Equus caballus S-methyl-5'-thioadenosine phosphorylase (LOC100065392)

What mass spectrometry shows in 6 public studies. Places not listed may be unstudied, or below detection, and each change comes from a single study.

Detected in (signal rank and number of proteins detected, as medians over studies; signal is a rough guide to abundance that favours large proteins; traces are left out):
left ventricle: rank 310 of 2700 (1 study)
right atrium: rank 350 of 3000 (1 study)
left atrium: rank 480 of 2800 (2 studies, 380 to 590)
dental pulp: rank 440 of 880 (1 study)
superficial digital flexor tendon: rank 1300 of 4600 (1 study)
deep digital flexor tendon: rank 1300 of 3900 (1 study)
common digital extensor tendon: rank 1400 of 3800 (1 study)
endometrium: rank 1200 of 2000 (1 study)
articular cartilage: rank 1400 of 3000 (1 study)